== LOC_Os12g41390 homocysteine S-methyltransferase protein, putative, expressed in Oryza sativa ==

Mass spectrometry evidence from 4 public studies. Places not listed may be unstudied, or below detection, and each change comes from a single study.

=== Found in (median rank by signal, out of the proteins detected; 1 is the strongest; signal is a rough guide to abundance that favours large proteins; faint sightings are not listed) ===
- anther — rank 900 of 1700 (1 study)
- leaf — rank 2000 of 4500 (2 studies, 1700 to 2400)
- shoot (Oryza sativa with Rhizoctonia solani) — rank 2900 of 4300 (1 study)